## Homo sapiens G6PC1 (Glucose-6-phosphatase catalytic subunit 1) [P35575]

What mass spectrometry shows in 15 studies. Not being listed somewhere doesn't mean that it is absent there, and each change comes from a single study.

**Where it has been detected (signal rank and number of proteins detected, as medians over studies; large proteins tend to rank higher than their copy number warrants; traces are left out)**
* hepatocytes | no. 1000 of 4600 (4 studies, 890 to 2800)
* jejunal enterocytes | no. 1800 of 6200 (1 study)
* primary hepatocytes | no. 1900 of 3800 (2 studies, 690 to 3000)
* liver | no. 2200 of 5000 (8 studies, middle half 1400 to 3000)
* hepatocyte spheroids | no. 1900 of 3700 (1 study)
* jejunal mucosa | no. 2800 of 6400 (1 study)

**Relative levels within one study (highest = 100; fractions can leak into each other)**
* hepatocytes 100, Kupffer cells 4

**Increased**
* apical-out suspension culture vs Matrigel culture, both in differentiation medium for 6 days [human jejunal enteroids derived from adult stem cells]: quantified only in Apical-out enteroids (n=4)

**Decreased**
* hepatocellular carcinoma tumor vs adjacent non-tumor tissue [liver tissue from patients with hepatocellular carcinoma]: 2.3x (n=124)
* hepatocellular carcinoma tumor vs adjacent non-tumorous liver [immune cell-depleted cell pellets (tumor, hepatocyte and stromal cells) from liver tissue of patients with hepatocellular carcinoma]: 2.1x (n=29)

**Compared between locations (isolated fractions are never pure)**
* hepatic stellate cells vs hepatocytes [Homo sapiens]: quantified only in Hepatocytes (n=3)
* liver sinusoidal endothelial cells vs hepatocytes [Homo sapiens]: quantified only in Hepatocytes (n=3)